## C15H2orf88 Small membrane A-kinase anchor protein in Sus scrofa

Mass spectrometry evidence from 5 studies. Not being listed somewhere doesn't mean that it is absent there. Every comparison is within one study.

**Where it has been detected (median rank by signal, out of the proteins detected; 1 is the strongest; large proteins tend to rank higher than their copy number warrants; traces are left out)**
- sperm; no. 560 of 1800 (1 study)
- heart left ventricle; no. 960 of 3500 (1 study)
- heart; no. 640 of 1400 (1 study)
- sperm; no. 970 of 1700 (1 study)
- caudate nucleus; no. 3200 of 5100 (1 study)